Title: CARHSP1 – Calcium regulated heat stable protein 1, Sus scrofa

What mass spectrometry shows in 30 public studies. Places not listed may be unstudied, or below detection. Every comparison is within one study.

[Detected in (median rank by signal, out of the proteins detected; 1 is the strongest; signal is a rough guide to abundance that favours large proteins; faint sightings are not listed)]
• skeletal muscle  rank 170 of 780 (1 study)
• kidney  rank 430 of 3300 (1 study)
• pancreas  rank 600 of 6500 (2 studies, 520 to 690)
• lung  rank 410 of 2800 (2 studies, 350 to 470)
• pancreatic ductal organoids  rank 740 of 8300 (1 study)
• liver  rank 560 of 3700 (2 studies, 240 to 870)
• sperm  rank 580 of 1700 (1 study)
• pituitary gland  rank 1300 of 6400 (1 study)
• peripheral blood mononuclear cells  rank 1100 of 2800 (1 study)
• longissimus dorsi muscle  rank 1500 of 5100 (1 study)
• lung  rank 1400 of 4200 (2 studies, 1200 to 1500)
• lung lower lobe  rank 1300 of 3200 (1 study)
• airway leukocytes  rank 1100 of 2400 (1 study)
• endometrium  rank 1600 of 5100 (1 study)
• lung upper lobe  rank 1400 of 2900 (1 study)
• fermented sausage (Sus scrofa with Lactococcus lactis)  rank 1200 of 1900 (1 study)
• left ventricle  rank 1900 of 5000 (1 study)
• sperm  rank 1100 of 1800 (1 study)
• right atrium  rank 2100 of 5200 (1 study)
• skeletal muscle  rank 1600 of 3000 (1 study)
• right ventricle  rank 2100 of 5000 (1 study)
• artery  rank 1400 of 2100 (1 study)
• caudate nucleus  rank 2300 of 5100 (1 study)
• left atrium  rank 2500 of 5200 (1 study)
• granulosa cells  rank 2200 of 3700 (2 studies, 1600 to 2900)
• heart left ventricle  rank 2400 of 3500 (1 study)
• cerebral cortex  rank 2800 of 4600 (1 study)
• anterior pituitary cells  rank 3400 of 6400 (1 study)

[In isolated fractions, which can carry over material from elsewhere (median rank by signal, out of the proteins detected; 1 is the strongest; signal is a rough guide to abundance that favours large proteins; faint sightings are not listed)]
• kidney, cytosol  rank 180 of 1600 (1 study)
• liver, cytosol  rank 340 of 1300 (1 study)

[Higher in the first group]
• skeletal muscle (tibialis cranialis) of 3.5-month-old pigs; Duchenne muscular dystrophy model (DMD exon 52 deletion) vs wild type: 2.1-fold (n=3)

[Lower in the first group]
• backfat of Ningxiang barrow pigs; 360 days vs 60 days of age: 1.5-fold (n=3)
• longissimus dorsi muscle of large-body Lijiang pigs; 6 months vs 0 months old, large-body Lijiang pigs: 1.7-fold (n=3)

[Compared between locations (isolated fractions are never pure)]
• gastrointestinal mucus of adult pig; jejunum vs proximal colon: 1.5-fold higher (n=3)